# Protein content of the nuclear fraction of human HuH7 hepatoma cells (rows 1–326 of 4247)

HuH7 is a human hepatocellular carcinoma cell line widely used as a model of liver cells. Nuclei were pelleted at low speed after lysis in a low-salt NP-40 buffer and washed. They were then disrupted with beads and treated with DNase I. These are unirradiated input samples from an RNA interactome study.

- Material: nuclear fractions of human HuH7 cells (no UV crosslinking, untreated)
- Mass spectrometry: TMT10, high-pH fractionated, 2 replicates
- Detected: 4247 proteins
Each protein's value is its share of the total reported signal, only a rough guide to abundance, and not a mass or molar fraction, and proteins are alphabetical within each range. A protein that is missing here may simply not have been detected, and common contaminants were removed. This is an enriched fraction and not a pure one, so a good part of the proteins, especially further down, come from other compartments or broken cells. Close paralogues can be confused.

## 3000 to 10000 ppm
- Neuroblast differentiation-associated protein AHNAK (AHNAK) [usual location: nucleus]
- Nucleolar RNA helicase 2 (DDX21) [usual location: nucleus and nucleolus]
- ATP-dependent RNA helicase A (DHX9) [usual location: nucleus and nucleoplasm]
- Desmoplakin (DSP) [usual location: cell junction and desmosome]
- Heterogeneous nuclear ribonucleoproteins C1/C2 (HNRNPC)
- Heterogeneous nuclear ribonucleoprotein M (HNRNPM)
- Heterogeneous nuclear ribonucleoprotein U (HNRNPU) [usual location: nucleus and chromosome]
- Keratin, type I cytoskeletal 18 (KRT18) [usual location: nucleus and cytoplasm]
- Keratin, type II cytoskeletal 8 (KRT8) [usual location: cytoplasm and nucleus]
- Prelamin-A/C (LMNA) [usual location: nucleus and nucleoplasm]
- Midasin (MDN1) [usual location: nucleus and nucleolus]
- Proliferation marker protein Ki-67 (MKI67) [usual location: chromosome and nucleus]
- Myosin-10 (MYH10) [usual location: cell projection and lamellipodium]
- Myosin-9 (MYH9) [usual location: cytoplasm and cytoskeleton]
- Nucleolin (NCL)
- Nucleolar and coiled-body phosphoprotein 1 (NOLC1)
- Plectin (PLEC) [usual location: cytoplasm and cytoskeleton]
- DNA-dependent protein kinase catalytic subunit (PRKDC) [usual location: nucleus and nucleolus]
- Pre-mRNA-processing-splicing factor 8 (PRPF8) [usual location: nucleus]
- Ribosome-binding protein 1 (RRBP1) [usual location: endoplasmic reticulum]
- Structural maintenance of chromosomes protein 1A (SMC1A) [usual location: nucleus and chromosome]
- U5 small nuclear ribonucleoprotein 200 kDa helicase (SNRNP200) [usual location: nucleus]
- Spectrin alpha chain, non-erythrocytic 1 (SPTAN1)
- Spectrin beta chain, non-erythrocytic 1 (SPTBN1) [usual location: cytoplasm and cytoskeleton]
- Treacle protein (TCOF1)
- DNA topoisomerase 1 (TOP1) [usual location: nucleus and nucleolus]
- DNA topoisomerase 2-alpha (TOP2A) [usual location: cytoplasm and nucleus]
- Nucleoprotein TPR (TPR) [usual location: nucleus and nuclear pore complex]

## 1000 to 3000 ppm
- Apoptotic chromatin condensation inducer in the nucleus (ACIN1)
- Double-stranded RNA-specific adenosine deaminase (ADAR) [usual location: cytoplasm and nucleus]
- Protein ELYS (AHCTF1) [usual location: cytoplasm and nucleus]
- Actin-binding protein anillin (ANLN)
- Annexin A2 (ANXA2) [usual location: secreted and extracellular space]
- ATPase family AAA domain-containing protein 2 (ATAD2) [usual location: nucleus]
- Transcriptional regulator ATRX (ATRX)
- Tyrosine-protein kinase BAZ1B (BAZ1B) [usual location: nucleus]
- Bromodomain adjacent to zinc finger domain protein 2A (BAZ2A)
- Bcl-2-associated transcription factor 1 (BCLAF1) [usual location: cytoplasm and nucleus]
- Ribosome biogenesis protein BMS1 homolog (BMS1) [usual location: nucleus and nucleolus]
- Biorientation of chromosomes in cell division protein 1-like 1 (BOD1L1)
- Ribosome biogenesis protein BOP1 (BOP1) [usual location: nucleus and nucleolus]
- Nucleosome-remodeling factor subunit BPTF (BPTF)
- Bromodomain-containing protein 4 (BRD4) [usual location: nucleus and chromosome]
- Bromodomain testis-specific protein (BRDT) [usual location: nucleus]
- Caldesmon (CALD1)
- Cell division cycle and apoptosis regulator protein 1 (CCAR1) [usual location: cytoplasm and perinuclear region]
- T-complex protein 1 subunit theta (CCT8) [usual location: cytoplasm and cytoskeleton]
- CCAAT/enhancer-binding protein zeta (CEBPZ) [usual location: nucleus]
- Centromere protein F (CENPF) [usual location: cytoplasm and perinuclear region]
- Cingulin (CGN) [usual location: cell junction and tight junction]
- Chromodomain-helicase-DNA-binding protein 4 (CHD4)
- Cytoskeleton-associated protein 4 (CKAP4) [usual location: endoplasmic reticulum and cell membrane]
- Cytoskeleton-associated protein 5 (CKAP5) [usual location: cytoplasm and cytoskeleton]
- Clathrin heavy chain (CLTC)
- Cleavage and polyadenylation specificity factor subunit 1 (CPSF1) [usual location: nucleus and nucleoplasm]
- Transcriptional repressor CTCF (CTCF) [usual location: nucleus and nucleoplasm]
- Probable ATP-dependent RNA helicase DDX17 (DDX17) [usual location: nucleus and nucleolus]
- ATP-dependent RNA helicase DDX18 (DDX18) [usual location: nucleus and nucleolus]
- Probable ATP-dependent RNA helicase DDX23 (DDX23) [usual location: nucleus and chromosome]
- ATP-dependent RNA helicase DDX42 (DDX42) [usual location: cytoplasm and nucleus]
- Probable ATP-dependent RNA helicase DDX46 (DDX46)
- Probable ATP-dependent RNA helicase DDX5 (DDX5) [usual location: nucleus and nucleolus]
- ATP-dependent RNA helicase DDX54 (DDX54) [usual location: nucleus and nucleolus]
- ATP-dependent RNA helicase DHX15 (DHX15) [usual location: nucleus and nucleolus]
- Death-inducer obliterator 1 (DIDO1) [usual location: cytoplasm and nucleus]
- H/ACA ribonucleoprotein complex subunit DKC1 (DKC1) [usual location: nucleus and nucleolus]
- DNA (cytosine-5)-methyltransferase 1 (DNMT1) [usual location: nucleus]
- Deoxynucleotidyltransferase terminal-interacting protein 2 (DNTTIP2) [usual location: nucleus and nucleolus]
- Dystonin (DST)
- Cytoplasmic dynein 1 heavy chain 1 (DYNC1H1) [usual location: cytoplasm and cytoskeleton]
- EBNA1 binding protein 2, isoform CRA_d (EBNA1BP2)
- Elongation factor 1-alpha 1 (EEF1A1) [usual location: cytoplasm and nucleus]
- 116 kDa U5 small nuclear ribonucleoprotein component (EFTUD2) [usual location: nucleus]
- Band 4.1-like protein 2 (EPB41L2)
- Epiplakin (EPPK1)
- rRNA 2'-O-methyltransferase fibrillarin (FBL) [usual location: nucleus and nucleolus]
- Filamin-A (FLNA) [usual location: cytoplasm and cell cortex]
- Filamin-B (FLNB) [usual location: cytoplasm and cell cortex]
- Fibronectin (FN1) [usual location: secreted and extracellular space]
- pre-rRNA 2'-O-ribose RNA methyltransferase FTSJ3 (FTSJ3) [usual location: nucleus and nucleolus]
- Nucleolar GTP-binding protein 2 (GNL2) [usual location: nucleus and nucleolus]
- General transcription factor 3C polypeptide 1 (GTF3C1) [usual location: nucleus]
- GTP-binding protein 4 (GTPBP4) [usual location: nucleus and nucleolus]
- Histone H1.4 (H1-4) [usual location: nucleus and chromosome]
- Histone H1.5 (H1-5) [usual location: nucleus and chromosome]
- Histone H4 (H4C1) [usual location: nucleus and chromosome]
- Host cell factor 1 (HCFC1)
- High density lipoprotein binding protein (Vigilin), isoform CRA_a (HDLBP)
- HEAT repeat-containing protein 1 (HEATR1) [usual location: nucleus and nucleolus]
- Helicase, lymphoid-specific, isoform CRA_b (HELLS)
- Heterogeneous nuclear ribonucleoproteins A2/B1 (HNRNPA2B1) [usual location: nucleus and nucleoplasm]
- Heterogeneous nuclear ribonucleoprotein A3 (HNRNPA3) [usual location: nucleus]
- Heterogeneous nuclear ribonucleoprotein H (HNRNPH1)
- Heterogeneous nuclear ribonucleoprotein K (HNRNPK) [usual location: cytoplasm and nucleus]
- Heterogeneous nuclear ribonucleoprotein L (HNRNPL)
- Heterogeneous nuclear ribonucleoprotein U-like protein 1 (HNRNPUL1) [usual location: nucleus]
- Heterogeneous nuclear ribonucleoprotein U-like protein 2 (HNRNPUL2) [usual location: nucleus]
- Heat shock cognate 71 kDa protein (HSPA8)
- Protein Red (IK) [usual location: nucleus and nucleoplasm]
- Interleukin enhancer-binding factor 3 (ILF3) [usual location: nucleus and nucleolus]
- Lysine-specific demethylase 2A (KDM2A)
- Kinesin-like protein KIF20B (KIF20B) [usual location: nucleus and cytoplasm]
- Kinesin-like protein KIF23 (KIF23) [usual location: nucleus and cytoplasm]
- Histone-lysine N-methyltransferase 2A (KMT2A) [usual location: nucleus]
- Histone-lysine N-methyltransferase 2D (KMT2D) [usual location: nucleus]
- Delta(14)-sterol reductase LBR (LBR) [usual location: nucleus and endoplasmic reticulum]
- DNA ligase 3 (LIG3)
- Lamin-B1 (LMNB1) [usual location: nucleus]
- Lamin B2, isoform CRA_a (LMNB2)
- LIM domain only protein 7 (LMO7)
- Microtubule-actin cross-linking factor 1, isoforms 1/2/3/5 (MACF1)
- Microtubule-associated protein (MAP4)
- Matrin-3 (MATR3)
- DNA replication licensing factor MCM6 (MCM6) [usual location: nucleus and chromosome]
- Mediator of DNA damage checkpoint protein 1 (MDC1) [usual location: nucleus and chromosome]
- Exosome RNA helicase MTR4 (MTREX) [usual location: nucleus and nucleoplasm]
- Myb-binding protein 1A (MYBBP1A) [usual location: cytoplasm and nucleus]
- Unconventional myosin-XVIIIa (MYO18A)
- Unconventional myosin-Ib (MYO1B)
- RNA cytidine acetyltransferase (NAT10) [usual location: nucleus and nucleolus]
- Nestin (NES)
- Nipped-B-like protein (NIPBL) [usual location: nucleus and chromosome]
- Nucleolar complex protein 2 homolog (NOC2L) [usual location: nucleus and nucleoplasm]
- Nucleolar complex protein 3 homolog (NOC3L) [usual location: nucleus and nucleolus]
- Nucleolar protein 8 (NOL8) [usual location: nucleus and nucleolus]
- Non-POU domain-containing octamer-binding protein (NONO) [usual location: nucleus and nucleolus]
- Nucleolar protein 14 (NOP14) [usual location: nucleus and nucleolus]
- 28S rRNA (cytosine(4447)-C(5))-methyltransferase (NOP2) [usual location: nucleus and nucleolus]
- Nucleolar protein 56 (NOP56) [usual location: nucleus and nucleolus]
- Nucleolar protein 58 (NOP58) [usual location: nucleus and nucleolus]
- Nucleophosmin (NPM1)
- Nuclear mitotic apparatus protein 1 (NUMA1) [usual location: nucleus and nucleoplasm]
- Nuclear pore complex protein Nup107 (NUP107) [usual location: nucleus and nuclear pore complex]
- Nuclear pore complex protein Nup205 (NUP205) [usual location: nucleus and nuclear pore complex]
- Nuclear pore complex protein Nup214 (NUP214)
- Nuclear pore complex protein Nup93 (NUP93) [usual location: nucleus and nuclear pore complex]
- RNA polymerase II-associated factor 1 homolog (PAF1) [usual location: nucleus]
- Poly [ADP-ribose] polymerase 1 (PARP1) [usual location: chromosome and nucleus]
- Protein polybromo-1 (PBRM1) [usual location: nucleus]
- Protein RRP5 homolog (PDCD11) [usual location: nucleus and nucleolus]
- Sister chromatid cohesion protein PDS5 homolog A (PDS5A) [usual location: nucleus]
- Sister chromatid cohesion protein PDS5 homolog B (PDS5B)
- PHD finger protein 3 (PHF3)
- PH-interacting protein (PHIP) [usual location: nucleus]
- Pinin (PNN) [usual location: nucleus and cell junction]
- DNA-directed RNA polymerase subunit (POLR2A)
- DNA-directed RNA polymerase subunit beta (POLR2B)
- Pre-mRNA-processing factor 40 homolog A (PRPF40A) [usual location: nucleus]
- Pre-mRNA-processing factor 6 (PRPF6) [usual location: nucleus and nucleoplasm]
- PC4 and SFRS1-interacting protein (PSIP1) [usual location: nucleus]
- DNA repair protein RAD50 (RAD50)
- E3 SUMO-protein ligase RanBP2 (RANBP2) [usual location: nucleus and nuclear pore complex]
- E3 ubiquitin-protein ligase RBBP6 (RBBP6) [usual location: nucleus and nucleolus]
- RNA-binding protein 14 (RBM14) [usual location: nucleus and nucleolus]
- RNA-binding protein 25 (RBM25) [usual location: nucleus and cytoplasm]
- RNA-binding protein 28 (RBM28) [usual location: nucleus and nucleolus]
- RNA-binding protein 6 (RBM6) [usual location: nucleus]
- Telomere-associated protein RIF1 (RIF1) [usual location: nucleus and chromosome]
- Large ribosomal subunit protein eL15 (RPL15) [usual location: cytoplasm]
- Large ribosomal subunit protein eL29 (RPL29) [usual location: cytoplasm]
- Large ribosomal subunit protein uL3 (RPL3) [usual location: nucleus and nucleolus]
- Large ribosomal subunit protein uL18 (RPL5) [usual location: cytoplasm and nucleus]
- Large ribosomal subunit protein eL6 (RPL6) [usual location: cytoplasm and cytosol]
- RRP12-like protein (RRP12) [usual location: nucleus and nucleolus]
- Ribosomal L1 domain-containing protein 1 (RSL1D1) [usual location: nucleus and nucleolus]
- Scaffold attachment factor B1 (SAFB) [usual location: nucleus]
- Scaffold attachment factor B2 (SAFB2) [usual location: cytoplasm and nucleus]
- U4/U6.U5 tri-snRNP-associated protein 1 (SART1) [usual location: nucleus]
- Protein SCAF11 (SCAF11)
- Splicing factor 3B subunit 1 (SF3B1) [usual location: nucleus]
- Splicing factor 3B subunit 2 (SF3B2) [usual location: nucleus]
- Splicing factor 3B subunit 3 (SF3B3) [usual location: nucleus]
- Splicing factor, proline- and glutamine-rich (SFPQ) [usual location: nucleus and cytoplasm]
- SAFB-like transcription modulator (SLTM) [usual location: nucleus]
- Probable global transcription activator SNF2L1 (SMARCA1)
- SWI/SNF-related matrix-associated actin-dependent regulator of chromatin subfamily A member 4 (SMARCA4) [usual location: nucleus]
- SWI/SNF-related matrix-associated actin-dependent regulator of chromatin subfamily A member 5 (SMARCA5) [usual location: nucleus and chromosome]
- Structural maintenance of chromosomes protein 3 (SMC3) [usual location: nucleus and chromosome]
- Structural maintenance of chromosomes flexible hinge domain-containing protein 1 (SMCHD1) [usual location: chromosome]
- Staphylococcal nuclease domain-containing protein 1 (SND1) [usual location: cytoplasm and nucleus]
- U1 small nuclear ribonucleoprotein 70 kDa (SNRNP70) [usual location: nucleus and nucleoplasm]
- Protein SON (SON) [usual location: nucleus]
- Msx2-interacting protein (SPEN) [usual location: nucleus]
- Spectrin beta chain, non-erythrocytic 2 (SPTBN2) [usual location: cytoplasm and cytoskeleton]
- Serine/arginine repetitive matrix protein 2 (SRRM2)
- Serine/arginine-rich-splicing factor 1 (SRSF1)
- SURP and G-patch domain-containing protein 2 (SUGP2)
- FACT complex subunit SPT16 (SUPT16H) [usual location: nucleus and chromosome]
- Transcription elongation factor SPT6 (SUPT6H) [usual location: nucleus]
- TATA-binding protein-associated factor 2N (TAF15) [usual location: nucleus and cytoplasm]
- Transcription elongation regulator 1 (TCERG1) [usual location: nucleus]
- THO complex subunit 2 (THOC2) [usual location: nucleus and cytoplasm]
- Thyroid hormone receptor-associated protein 3 (THRAP3) [usual location: nucleus and nucleoplasm]
- Tight junction protein 1 (Zona occludens 1), isoform CRA_a (TJP1)
- Lamina-associated polypeptide 2, isoforms beta/gamma (TMPO)
- DNA topoisomerase 2-beta (TOP2B) [usual location: nucleus and nucleolus]
- TP53-binding protein 1 (TP53BP1) [usual location: nucleus and chromosome]
- Transcription intermediary factor 1-beta (TRIM28) [usual location: nucleus]
- E3 ubiquitin-protein ligase TRIP12 (TRIP12) [usual location: nucleus and nucleoplasm]
- Transformation/transcription domain-associated protein (TRRAP)
- U2 snRNP-associated SURP motif-containing protein (U2SURP) [usual location: nucleus]
- Nucleolar transcription factor 1 (UBTF)
- Small subunit processome component 20 homolog (UTP20) [usual location: nucleus and nucleolus]
- Villin-1 (VIL1)
- Vimentin (VIM) [usual location: cytoplasm and cytoskeleton]
- X-ray repair cross-complementing protein 5 (XRCC5) [usual location: nucleus and nucleolus]
- X-ray repair cross-complementing protein 6 (XRCC6) [usual location: nucleus and chromosome]
- YLP motif-containing protein 1 (YLPM1) [usual location: nucleus]
- Zinc finger CCCH domain-containing protein 18 (ZC3H18)
- MYND-type zinc finger-containing chromatin reader ZMYND8 (ZMYND8) [usual location: nucleus and chromosome]
- Zinc finger protein 638 (ZNF638) [usual location: nucleus]

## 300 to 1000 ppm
- Activity-dependent neuroprotector homeobox protein (ADNP) [usual location: nucleus and chromosome]
- Apoptosis inhibitor 5 (API5) [usual location: nucleus and cytoplasm]
- RNA helicase aquarius (AQR) [usual location: nucleus and nucleoplasm]
- AT-rich interactive domain-containing protein 1A (ARID1A) [usual location: nucleus]
- Bromodomain adjacent to zinc finger domain protein 1A (BAZ1A) [usual location: nucleus]
- Cell cycle and apoptosis regulator protein 2 (CCAR2) [usual location: nucleus and cytoplasm]
- Coiled-coil domain-containing protein 86 (CCDC86) [usual location: nucleus and chromosome]
- T-complex protein 1 subunit delta (CCT4) [usual location: cytoplasm and melanosome]
- Cell division cycle-associated protein 2 (CDCA2) [usual location: nucleus]
- Chromosome alignment-maintaining phosphoprotein 1 (CHAMP1) [usual location: nucleus and chromosome]
- Chromodomain-helicase-DNA-binding protein 7 (CHD7) [usual location: nucleus and nucleolus]
- Coilin (COIL) [usual location: nucleus and cajal body]
- Coronin-1C (CORO1C) [usual location: cell membrane and cell projection]
- Cold shock domain-containing protein E1 (CSDE1) [usual location: cytoplasm and stress granule]
- Catenin delta-1 (CTNND1)
- DNA damage-binding protein 1 (DDB1) [usual location: cytoplasm and nucleus]
- ATP-dependent RNA helicase DDX1 (DDX1) [usual location: nucleus and cytoplasm]
- Probable ATP-dependent RNA helicase DDX10 (DDX10) [usual location: cytoplasm and nucleus]
- Probable ATP-dependent RNA helicase DDX27 (DDX27) [usual location: nucleus and nucleolus]
- ATP-dependent RNA helicase DDX3X (DDX3X)
- Protein DEK (DEK) [usual location: nucleus]
- Probable ATP-dependent RNA helicase DHX37 (DHX37)
- Eukaryotic translation initiation factor 3 subunit A (EIF3A) [usual location: cytoplasm]
- Eukaryotic translation initiation factor 3 subunit C-like protein (EIF3CL) [usual location: cytoplasm]
- E1A-binding protein p400 (EP400) [usual location: nucleus]
- ESF1 homolog (ESF1) [usual location: nucleus and nucleolus]
- Exosome complex component 10 (EXOSC10) [usual location: cytoplasm and nucleus]
- Flotillin-2 (FLOT2) [usual location: cell membrane and membrane]
- Guanine nucleotide-binding protein-like 3 (GNL3) [usual location: nucleus and nucleolus]
- Golgin subfamily B member 1 (GOLGB1) [usual location: Golgi]
- G patch domain-containing protein 4 (GPATCH4)
- General transcription factor II-I (GTF2I) [usual location: cytoplasm and nucleus]
- Histone H1.1 (H1-1) [usual location: nucleus and chromosome]
- Histone H1.2 (H1-2) [usual location: nucleus and chromosome]
- Histone deacetylase 2 (HDAC2) [usual location: nucleus and cytoplasm]
- Heterogeneous nuclear ribonucleoprotein A1 (HNRNPA1)
- Heterogeneous nuclear ribonucleoprotein D0 (HNRNPD) [usual location: nucleus and cytoplasm]
- Heterogeneous nuclear ribonucleoprotein D-like (HNRNPDL) [usual location: nucleus and cytoplasm]
- Heterogeneous nuclear ribonucleoprotein R (HNRNPR) [usual location: nucleus and microsome]
- Heterochromatin protein 1-binding protein 3 (HP1BP3) [usual location: nucleus and chromosome]
- Endoplasmic reticulum chaperone BiP (HSPA5) [usual location: endoplasmic reticulum and melanosome]
- Inner centromere protein (INCENP) [usual location: nucleus and chromosome]
- Integrator complex subunit 1 (INTS1) [usual location: nucleus]
- Protein IWS1 homolog (IWS1) [usual location: nucleus]
- Kinesin-like protein KIF2C (KIF2C) [usual location: cytoplasm and cytoskeleton]
- Importin subunit beta-1 (KPNB1) [usual location: cytoplasm and nucleus]
- Keratin, type I cytoskeletal 19 (KRT19)
- LIM domain and actin-binding protein 1 (LIMA1) [usual location: cytoplasm and cell junction]
- Cell growth-regulating nucleolar protein (LYAR) [usual location: nucleus and nucleolus]
- DNA replication licensing factor MCM3 (MCM3) [usual location: nucleus and chromosome]
- DNA replication licensing factor MCM5 (MCM5) [usual location: nucleus and chromosome]
- DNA replication licensing factor MCM7 (MCM7) [usual location: nucleus and chromosome]
- Microfibrillar-associated protein 1 (MFAP1) [usual location: nucleus]
- MAX gene-associated protein (MGA)
- Afadin (MLLT4)
- ATPase MORC2 (MORC2) [usual location: nucleus and cytoplasm]
- U3 small nucleolar ribonucleoprotein protein MPP10 (MPHOSPH10) [usual location: nucleus and nucleolus]
- mRNA turnover protein 4 homolog (MRTO4) [usual location: nucleus and nucleolus]
- Metastasis-associated protein MTA2 (MTA2) [usual location: nucleus]
- Myosin-14 (MYH14)
- Nucleolar MIF4G domain-containing protein 1 (NOM1) [usual location: nucleus and nucleolus]
- Nuclear pore complex protein Nup133 (NUP133) [usual location: nucleus and nuclear pore complex]
- Nuclear pore complex protein Nup153 (NUP153) [usual location: nucleus and nuclear pore complex]
- Nuclear pore membrane glycoprotein 210 (NUP210) [usual location: nucleus and nuclear pore complex]
- Nuclear pore complex protein Nup98-Nup96 (NUP98) [usual location: nucleus and nuclear pore complex]
- Proliferation-associated protein 2G4 (PA2G4) [usual location: cytoplasm and nucleus]
- Partitioning defective 3 homolog (PARD3)
- Plakophilin-2 (PKP2)
- DNA-directed RNA polymerase I subunit RPA1 (POLR1A) [usual location: nucleus and nucleolus]
- Ribonucleases P/MRP protein subunit POP1 (POP1) [usual location: nucleus and nucleolus]
- Periplakin (PPL)
- PR domain zinc finger protein 2 (PRDM2) [usual location: nucleus]
- Prospero homeobox protein 1 (PROX1) [usual location: nucleus]
- Pre-mRNA-processing factor 19 (PRPF19) [usual location: nucleus and nucleoplasm]
- Paraspeckle component 1 (PSPC1) [usual location: nucleus and nucleolus]
- Poly(U)-binding-splicing factor PUF60 (PUF60)
- Pumilio homolog 3 (PUM3) [usual location: nucleus and nucleolus]
- RNA-binding protein Raly (RALY) [usual location: nucleus]
- RNA-binding protein 10 (RBM10) [usual location: nucleus]
- RNA-binding protein 26 (RBM26)
- RNA-binding motif protein, X chromosome (RBMX)
- Replication factor C subunit 1 (RFC1) [usual location: nucleus]
- Large ribosomal subunit protein uL4 (RPL4) [usual location: cytoplasm]
- Small ribosomal subunit protein eS4, X isoform (RPS4X) [usual location: cytoplasm and nucleus]
- Ribosomal RNA processing protein 1 homolog B (RRP1B) [usual location: nucleus and nucleolus]
- Remodeling and spacing factor 1 (RSF1) [usual location: nucleus]
- RuvB-like 2 (RUVBL2) [usual location: nucleus and nucleoplasm]
- Splicing factor, arginine/serine-rich 19 (SCAF1) [usual location: nucleus]
- Protein SDA1 homolog (SDAD1) [usual location: nucleus and nucleolus]
- Septin-9 (SEPTIN9) [usual location: cytoplasm and cytoskeleton]
- Histone-lysine N-methyltransferase SETD2 (SETD2) [usual location: nucleus and chromosome]
- Splicing factor 3A subunit 1 (SF3A1) [usual location: nucleus]
- SWI/SNF complex subunit SMARCC1 (SMARCC1) [usual location: nucleus and cytoplasm]
- Structural maintenance of chromosomes protein 2 (SMC2) [usual location: nucleus and cytoplasm]
- Structural maintenance of chromosomes protein 4 (SMC4)
- SNW domain-containing protein 1 (SNW1)
- S1 RNA-binding domain-containing protein 1 (SRBD1)
- Helicase SRCAP (SRCAP) [usual location: nucleus]
- Serrate RNA effector molecule homolog (SRRT) [usual location: nucleus and nucleoplasm]
- FACT complex subunit SSRP1 (SSRP1) [usual location: nucleus and nucleolus]
- Transcription elongation factor SPT5 (SUPT5H) [usual location: nucleus]
- Symplekin (SYMPK)
- Protein TASOR 2 (TASOR2)
- Tight junction protein 2 (TJP2) [usual location: cell junction and adherens junction]
- Transformer-2 protein homolog beta (TRA2B) [usual location: nucleus]
- Ubiquitin carboxyl-terminal hydrolase 36 (USP36) [usual location: nucleus and nucleolus]
- Wings apart-like protein homolog (WAPL) [usual location: nucleus and chromosome]
- pre-mRNA 3' end processing protein WDR33 (WDR33) [usual location: nucleus]
- WD repeat-containing protein 43 (WDR43) [usual location: nucleus and nucleolus]
- 5'-3' exoribonuclease 2 (XRN2) [usual location: nucleus and nucleolus]
- YTH domain-containing protein 1 (YTHDC1)
- Zinc finger CCCH domain-containing protein 13 (ZC3H13) [usual location: nucleus and nucleoplasm]
- Palmitoyltransferase ZDHHC5 (ZDHHC5) [usual location: cell membrane and synapse]
- Zinc finger RNA-binding protein (ZFR) [usual location: nucleus and cytoplasm]
- DBIRD complex subunit ZNF326 (ZNF326) [usual location: nucleus]

Nuclear proteins dominate, including DNA-PKcs (PRKDC), Ki-67, topoisomerases 1, 2A and 2B, cohesin subunits, lamin A/C, nucleolar proteins (NCL, NOLC1, DDX21, TCOF1) and splicing machinery such as PRPF8, SNRNP200, SF3B1 and several hnRNPs. Cytoskeletal proteins such as plectin, spectrins, myosins, desmoplakin and keratins 8 and 18 are also high, showing that this crude low-speed pellet carries insoluble cytoskeleton along with the nuclei. Abundance estimates from summed signal tend to favour large proteins.